Title: Pnp (Purine nucleoside phosphorylase), Mus musculus (entries 1 to 264 of 529)

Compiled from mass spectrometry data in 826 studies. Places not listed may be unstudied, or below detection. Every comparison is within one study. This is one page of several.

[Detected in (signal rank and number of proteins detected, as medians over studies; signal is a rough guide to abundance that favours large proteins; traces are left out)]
- spinal cord macrophages  rank 86 of 8400 (1 study)
- cultured microglia  rank 92 of 7000 (1 study)
- liver endothelial cells  rank 100 of 4100 (1 study)
- monocytic MDSCs  rank 71 of 1900 (1 study)
- pericytes  rank 120 of 5000 (1 study)
- microglia  rank 130 of 5600 (10 studies, middle half 63 to 280)
- liver sinusoidal endothelial cells  rank 150 of 6500 (1 study)
- preosteoclasts  rank 160 of 5600 (1 study)
- bone marrow monocytes  rank 140 of 4100 (1 study)
- dorsal root ganglion macrophages  rank 110 of 1900 (1 study)
- preCFU-E bone marrow progenitors  rank 180 of 4400 (1 study)
- reticulocytes  rank 130 of 2000 (1 study)
- peritoneal macrophages  rank 240 of 6800 (1 study)
- bone marrow neutrophils  rank 180 of 3700 (4 studies, 120 to 320)
- spleen  rank 240 of 6600 (11 studies, middle half 190 to 440)
- bone marrow-derived macrophages  rank 180 of 3600 (13 studies, middle half 120 to 310)
- jejunum  rank 200 of 4500 (4 studies, 140 to 400)
- blood progenitor cells  rank 280 of 8300 (1 study)
- lung neutrophils  rank 200 of 4000 (2 studies, 94 to 300)
- pre-B cells  rank 170 of 3000 (2 studies, 40 to 300)
- blood myeloid cells  rank 240 of 6000 (1 study)
- forearm bone  rank 270 of 6400 (1 study)
- calvaria  rank 230 of 4600 (1 study)
- pancreatic cancer organoids  rank 250 of 5100 (1 study)
- bone marrow  rank 180 of 2600 (5 studies, 70 to 240)
- Hoxb8-derived neutrophils  rank 230 of 3900 (1 study)
- preMegE bone marrow progenitors  rank 250 of 4200 (1 study)
- pelvis  rank 300 of 6100 (1 study)
- cortical GFP-negative cells  rank 250 of 3900 (2 studies, 190 to 320)
- alveolar macrophages  rank 260 of 4000 (1 study)
- bone marrow inflammatory monocytes  rank 350 of 6700 (1 study)
- bone marrow-derived dendritic cells (Mus musculus with Murine coronavirus)  rank 230 of 2600 (1 study)
- gonadal adipose tissue  rank 360 of 6400 (1 study)
- bEnd.3 cells  rank 340 of 5300 (2 studies, 330 to 350)
- AML cells  rank 350 of 5600 (1 study)
- small intestine  rank 360 of 5200 (3 studies, 160 to 560)
- hematopoietic progenitor cells  rank 410 of 6600 (1 study)
- subcutaneous white adipose tissue  rank 400 of 6100 (3 studies, 320 to 640)
- bone marrow pro/pre-B cells  rank 340 of 4200 (1 study)
- 3T3-L1 adipocytes  rank 290 of 3000 (1 study)
- bone marrow-derived dendritic cells  rank 290 of 2900 (2 studies, 270 to 310)
- leukemia stem cells  rank 430 of 6100 (2 studies, 380 to 480)
- reprogrammed hepatocytes  rank 340 of 3800 (1 study)
- activated B cells  rank 490 of 7800 (2 studies, 230 to 760)
- adipose tissue  rank 460 of 6500 (1 study)
- subcutaneous adipose tissue  rank 460 of 6200 (2 studies, 260 to 650)
- bronchoalveolar lavage fluid  rank 150 of 690 (4 studies, 110 to 270)
- bone marrow-derived macrophages (Mus musculus with Mycobacterium avium)  rank 270 of 2100 (1 study)
- intestinal juice  rank 120 of 360 (1 study)
- spleen B cells  rank 470 of 5900 (2 studies, 420 to 510)
- macrophages  rank 450 of 5500 (2 studies, 390 to 510)
- splenic red pulp macrophages  rank 490 of 6400 (1 study)
- lung fibroblasts  rank 520 of 7100 (1 study)
- skin fibroblasts  rank 450 of 5400 (1 study)
- kidney glomerulus  rank 580 of 8800 (1 study)
- lung adenocarcinoma cells  rank 460 of 5500 (1 study)
- ileum (Mus musculus with Schistosoma mansoni)  rank 200 of 1100 (1 study)
- thymus  rank 560 of 7800 (3 studies, 340 to 760)
- hepatocellular carcinoma tumor  rank 210 of 1100 (1 study)
- intestine  rank 500 of 6000 (4 studies, 220 to 2100)
- paw skin  rank 530 of 6900 (2 studies, 450 to 620)
- liver  rank 430 of 4500 (97 studies, middle half 350 to 570)
- N9 microglia  rank 520 of 6300 (1 study)
- posterior presomitic mesoderm  rank 560 of 7400 (1 study)
- gastruloids  rank 470 of 5000 (1 study)
- calvarial osteoblasts  rank 470 of 4800 (1 study)
- seminal vesicle  rank 160 of 560 (1 study)
- MutuDC cells  rank 560 of 6400 (1 study)
- visceral adipose tissue  rank 550 of 6300 (2 studies, 230 to 880)
- synovial fluid  rank 310 of 2000 (1 study)
- ileum  rank 280 of 1600 (3 studies, 260 to 340)
- anterior presomitic mesoderm  rank 610 of 7500 (1 study)
- brown adipose tissue  rank 470 of 4500 (10 studies, middle half 420 to 660)
- activated splenocytes  rank 500 of 5000 (1 study)
- cecum  rank 470 of 4200 (1 study)
- large intestine  rank 620 of 7300 (1 study)
- lung  rank 510 of 5000 (21 studies, middle half 340 to 770)
- tenocytes  rank 570 of 6200 (1 study)
- γδT17 cells  rank 570 of 6100 (1 study)
- spleen T cells  rank 420 of 3300 (1 study)
- T-cell blasts  rank 480 of 4100 (1 study)
- CGR8 cells  rank 580 of 6000 (1 study)
- femur  rank 450 of 3700 (2 studies, 310 to 600)
- Hoxb8-derived macrophages  rank 500 of 4300 (1 study)
- somites  rank 660 of 7500 (1 study)
- cardiac endothelial cells  rank 360 of 2100 (1 study)
- hematopoietic stem cells  rank 300 of 1500 (3 studies, 91 to 1200)
- midbrain  rank 550 of 5100 (1 study)
- proximal colon  rank 600 of 5900 (1 study)
- fetal liver HSPCs  rank 480 of 3800 (1 study)
- distal colon  rank 600 of 6000 (1 study)
- kidney (Mus musculus with Mouse kidney parvovirus)  rank 370 of 2100 (1 study)
- Paneth cells (Mus musculus with Salmonella enterica)  rank 540 of 4600 (1 study)
- immortalized macrophages  rank 470 of 3400 (2 studies, 250 to 690)
- Hoxb8-FL cells  rank 410 of 2600 (1 study)
- Paneth cells  rank 550 of 4600 (1 study)
- bone marrow stromal cells  rank 230 of 800 (1 study)
- IMG microglial cells  rank 720 of 7700 (2 studies, 680 to 760)
- gonadal white adipocytes  rank 720 of 7600 (1 study)
- thoracic aorta  rank 550 of 4400 (2 studies, 420 to 680)
- small intestine epithelium  rank 540 of 4200 (2 studies, 530 to 550)
- brain endothelial cells  rank 500 of 3700 (6 studies, 160 to 630)
- cytotoxic T cells  rank 680 of 6600 (5 studies, 560 to 790)
- BV-2 cells  rank 660 of 6000 (5 studies, 410 to 1300)
- lineage-negative bone marrow cells  rank 540 of 4000 (1 study)
- astrocytes  rank 710 of 6800 (2 studies, 390 to 1000)
- C2C12 myoblasts  rank 360 of 1700 (1 study)
- marginal zone B cells  rank 620 of 4900 (1 study)
- E0771 cells  rank 680 of 6000 (1 study)
- colon  rank 510 of 3300 (12 studies, middle half 440 to 590)
- splenic marginal zone B cells  rank 620 of 4900 (1 study)
- right atrium  rank 660 of 5500 (2 studies, 470 to 850)
- AML12 cells  rank 570 of 4100 (3 studies, 560 to 1600)
- sciatic nerve  rank 720 of 6400 (5 studies, 650 to 1200)
- peritoneal exudate cells  rank 620 of 4700 (1 study)
- kidney  rank 630 of 4800 (26 studies, middle half 520 to 690)
- cortical astrocytes  rank 570 of 3900 (2 studies, 550 to 580)
- CD4+ T cells  rank 740 of 6600 (8 studies, middle half 470 to 1300)
- epididymal white adipose tissue  rank 630 of 4800 (5 studies, 450 to 800)
- intestinal organoids  rank 620 of 4600 (3 studies, 600 to 830)
- T cells  rank 660 of 5100 (4 studies, 610 to 1600)
- embryo head  rank 800 of 7400 (1 study)
- embryonic fibroblasts  rank 660 of 4800 (26 studies, middle half 450 to 840)
- pancreas  rank 840 of 7400 (2 studies, 790 to 880)
- saliva  rank 510 of 2700 (1 study)
- C2C12 myotubes  rank 590 of 3600 (3 studies, 490 to 1200)
- retinal progenitor cells  rank 680 of 4700 (1 study)
- CD8+ T cells  rank 800 of 6500 (15 studies, middle half 560 to 970)
- small cell lung cancer cells  rank 750 of 5700 (1 study)
- blood basophils  rank 610 of 3700 (1 study)
- stomach  rank 880 of 7700 (3 studies, 850 to 1300)
- osteoclasts  rank 590 of 3400 (1 study)
- pancreatic epithelial cells  rank 740 of 5400 (1 study)
- embryonic stem cells  rank 720 of 4900 (26 studies, middle half 460 to 1100)
- neuroblastoma tumor  rank 930 of 8200 (2 studies, 670 to 1200)
- LSK hematopoietic stem and progenitor cells  rank 410 of 1500 (1 study)
- cerebral microvessels  rank 500 of 2300 (1 study)
- forepaw  rank 620 of 3500 (1 study)
- lymph node fibroblastic reticular cells  rank 550 of 2800 (1 study)
- bone marrow myeloid cells  rank 180 of 300 (1 study)
- gonadal white adipose tissue  rank 340 of 1000 (1 study)
- left atrium  rank 770 of 5300 (2 studies, 530 to 1000)
- cochlea  rank 380 of 1300 (1 study)
- C2C12 cells  rank 840 of 6100 (2 studies, 830 to 840)
- skin  rank 550 of 2600 (4 studies, 550 to 630)
- lung tumor  rank 760 of 5000 (2 studies, 630 to 890)
- neural progenitor cells  rank 740 of 4600 (2 studies, 720 to 760)
- alveolar type 2 cells  rank 660 of 3700 (1 study)
- ascites  rank 420 of 1500 (2 studies, 390 to 440)
- naive CD4+ T cells  rank 680 of 3800 (3 studies, 330 to 900)
- pancreatic ductal adenocarcinoma xenograft (Homo sapiens with Mus musculus)  rank 580 of 2800 (1 study)
- activated CD4+ T cells  rank 750 of 4600 (2 studies, 620 to 870)
- LM3 cells  rank 850 of 5800 (1 study)
- aorta  rank 590 of 2800 (6 studies, 340 to 1400)
- primary hepatocytes  rank 790 of 4900 (2 studies, 460 to 1100)
- glomeruli  rank 1100 of 9700 (1 study)
- Pfa1 cells  rank 730 of 4100 (1 study)
- tear fluid  rank 410 of 1300 (2 studies, 210 to 620)
- embryo  rank 870 of 5700 (1 study)
- Ba/F3 cells  rank 810 of 4900 (3 studies, 780 to 1100)
- ovary  rank 970 of 6900 (2 studies, 670 to 1300)
- liver-recruited macrophages  rank 800 of 4600 (1 study)
- CLU177 cells  rank 760 of 4100 (1 study)
- pancreatic beta cells  rank 620 of 2700 (2 studies, 300 to 940)
- pluripotent stem cells  rank 1000 of 7000 (1 study)
- iKras PDAC cells  rank 870 of 5100 (1 study)
- RAW264.7 cells  rank 850 of 4900 (5 studies, 470 to 1600)
- head  rank 950 of 5800 (1 study)
- cardiac outflow tract  rank 990 of 6200 (1 study)
- back skin  rank 760 of 3600 (1 study)
- kidney abscess (Mus musculus with Staphylococcus aureus)  rank 580 of 2100 (1 study)
- brain interstitial fluid  rank 290 of 510 (1 study)
- Hepa 1-6 cells  rank 1000 of 6100 (2 studies, 810 to 1200)
- intestinal epithelial cells  rank 1100 of 7300 (1 study)
- granulosa cells  rank 730 of 3200 (1 study)
- hepatocytes  rank 780 of 3600 (6 studies, 230 to 1600)
- induced regulatory T cells  rank 800 of 3800 (1 study)
- thalamus  rank 1200 of 8800 (1 study)
- feces (microbial community with Mus musculus)  rank 360 of 750 (1 study)
- kidney tubules  rank 1000 of 6100 (2 studies, 970 to 1100)
- blood plasma (Mus musculus with Candida albicans)  rank 280 of 450 (1 study)
- aortic root  rank 660 of 2400 (1 study)
- diaphragm  rank 1000 of 6100 (1 study)
- pulmonary artery smooth muscle cells  rank 630 of 2200 (1 study)
- natural killer cells  rank 930 of 4600 (1 study)
- Th2 cells  rank 1200 of 7200 (2 studies, 1100 to 1200)
- pancreatic cancer cells  rank 1200 of 7100 (1 study)
- Hoxb8 progenitor cells  rank 940 of 4800 (1 study)
- colonic mucus  rank 540 of 1500 (1 study)
- cerebrospinal fluid  rank 610 of 1900 (4 studies, 190 to 1100)
- blood serum  rank 430 of 950 (2 studies, 300 to 570)
- fibroblasts  rank 1100 of 6400 (2 studies, 1000 to 1200)
- blood plasma  rank 420 of 900 (8 studies, middle half 310 to 600)
- neural retina  rank 1100 of 6200 (2 studies, 700 to 1500)
- RAW264.7 cells (Mus musculus with Streptococcus suis)  rank 760 of 2800 (1 study)
- cortico-hippocampal neurons  rank 880 of 3800 (1 study)
- BMA3.1A7 cells  rank 1100 of 5500 (1 study)
- MPC3 cells  rank 740 of 2500 (1 study)
- MIN6 cells  rank 1100 of 5600 (2 studies, 720 to 1500)
- lymph node T cells  rank 1200 of 7000 (1 study)
- suprachiasmatic nucleus  rank 580 of 1500 (1 study)
- activated T cells  rank 720 of 2300 (1 study)
- mammary xenograft tumor (Homo sapiens with Mus musculus)  rank 1400 of 8100 (1 study)
- rectus femoris muscle  rank 790 of 2700 (1 study)
- colon crypt stem cells  rank 620 of 1600 (1 study)
- B cells  rank 1200 of 6000 (3 studies, 370 to 1700)
- ML-1 cells  rank 1300 of 7000 (1 study)
- right ventricle  rank 1100 of 4800 (4 studies, 760 to 1600)
- kidney cortex  rank 660 of 1700 (2 studies, 410 to 920)
- naive CD8+ T cells  rank 1100 of 4700 (2 studies)
- neural stem cells  rank 960 of 3600 (4 studies, 390 to 1100)
- J774A.1 cells  rank 1200 of 5900 (1 study)
- cancer-associated fibroblasts  rank 1200 of 5500 (1 study)
- prostate  rank 900 of 3100 (2 studies, 750 to 1100)
- NIH-3T3 cells  rank 1100 of 4300 (9 studies, middle half 930 to 1100)
- small mesenteric artery  rank 540 of 1100 (1 study)
- muscle satellite cells  rank 860 of 2700 (1 study)
- splenic CD4+ T cells  rank 680 of 1700 (1 study)
- retina  rank 1100 of 4500 (10 studies, middle half 910 to 1200)
- colon epithelial cells  rank 1100 of 4700 (5 studies, 1000 to 1700)
- NCU10K cells  rank 1000 of 3600 (1 study)
- trachea  rank 600 of 1300 (1 study)
- immortalized bone marrow-derived macrophages  rank 1100 of 4400 (5 studies, 200 to 1800)
- Th17 cells  rank 1100 of 4600 (2 studies, 510 to 1800)
- cortical cultures (Mus musculus with Human alphaherpesvirus 1)  rank 1100 of 4100 (1 study)
- MH22a cells  rank 1300 of 6300 (1 study)
- left ventricle  rank 1200 of 4800 (5 studies, 870 to 1700)
- brainstem  rank 1200 of 5000 (2 studies, 1000 to 1400)
- glomerular endothelial cells  rank 1100 of 4000 (1 study)
- abscess interface (Mus musculus with Staphylococcus aureus)  rank 820 of 2200 (1 study)
- colon (Mus musculus with Citrobacter rodentium)  rank 1200 of 4700 (1 study)
- sperm  rank 1200 of 4200 (3 studies, 790 to 1600)
- mammary tumor cells  rank 930 of 2800 (2 studies, 600 to 1300)
- embryonic cerebral cortex  rank 1400 of 6200 (2 studies, 780 to 2000)
- inhibitory forebrain neurons  rank 1100 of 3800 (1 study)
- colon absorptive progenitor cells  rank 720 of 1600 (1 study)
- hepatoma cells  rank 1700 of 8600 (1 study)
- Pfa1 embryonic fibroblasts  rank 790 of 1900 (1 study)
- LLC cells  rank 1300 of 5500 (1 study)
- heart infarct border zone  rank 970 of 2900 (1 study)
- cortical cultures  rank 1200 of 4200 (1 study)
- TtT/GF cells  rank 820 of 2000 (1 study)
- NSC-34 cells  rank 1500 of 6300 (1 study)
- heart  rank 1100 of 3600 (32 studies, middle half 780 to 1500)
- tendon  rank 1000 of 3000 (2 studies, 710 to 1300)
- cortex  rank 1200 of 4200 (3 studies, 1100 to 2100)
- cornea  rank 640 of 1100 (1 study)
- colon enterocytes  rank 750 of 1500 (1 study)
- submandibular gland  rank 1200 of 3900 (1 study)
- quadriceps muscle  rank 1300 of 4200 (2 studies, 910 to 1600)
- CT26 cells  rank 900 of 2100 (1 study)
- blastocyst  rank 1300 of 4400 (3 studies, 840 to 1900)
- GT1-7 cells  rank 1200 of 3700 (1 study)
- RIL-175 cells  rank 860 of 1900 (1 study)
- cerebral cortex  rank 1500 of 5600 (12 studies, middle half 1200 to 1900)
- cone photoreceptors  rank 660 of 1100 (1 study)
- soleus muscle  rank 1300 of 4500 (6 studies, 700 to 2400)
- corpus callosum  rank 1400 of 5100 (2 studies, 1200 to 1700)
- ear dermis  rank 890 of 2000 (1 study)
- pancreatic islets  rank 1600 of 5900 (5 studies, 640 to 2100)
- nucleus accumbens  rank 1500 of 5400 (1 study)
- peritoneal mast cells  rank 1400 of 4700 (1 study)
- cerebellum  rank 1500 of 5500 (9 studies, middle half 1400 to 2200)
- back skin dermis  rank 890 of 1900 (1 study)